## RAB1B – small monomeric GTPase in Equus caballus

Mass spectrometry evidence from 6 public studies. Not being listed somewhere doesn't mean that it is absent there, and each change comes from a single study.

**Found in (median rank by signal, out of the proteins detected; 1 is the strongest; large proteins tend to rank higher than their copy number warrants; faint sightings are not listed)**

- articular cartilage: rank 320 of 3000 (1 study)
- deep digital flexor tendon: rank 360 of 3900 (1 study)
- common digital extensor tendon: rank 370 of 3800 (1 study)
- superficial digital flexor tendon: rank 420 of 4600 (1 study)
- left atrium: rank 910 of 3100 (3 studies, 770 to 1500)
- left ventricle: rank 1000 of 3600 (2 studies, 790 to 1200)
- right atrium: rank 1100 of 3900 (2 studies, 800 to 1300)
- right ventricle: rank 1200 of 4600 (1 study)
- myofibroblasts: rank 1700 of 3200 (1 study)